## AAT (Aspartate aminotransferase) in Glycine max [O48548]

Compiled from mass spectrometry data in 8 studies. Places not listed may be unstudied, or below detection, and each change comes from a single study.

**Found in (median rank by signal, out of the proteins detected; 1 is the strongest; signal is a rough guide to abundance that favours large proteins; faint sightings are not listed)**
radicle: no. 140 of 3100 (1 study)
tofu: no. 120 of 1300 (1 study)
miso (microbial community with Glycine max): no. 140 of 1200 (1 study)
seed: no. 270 of 3500 (1 study)
root: no. 520 of 5500 (1 study)
alternative protein food: no. 960 of 4300 (1 study)
tempeh (microbial community with Glycine max): no. 480 of 1100 (1 study)
leaf: no. 650 of 1900 (3 studies, 390 to 1100)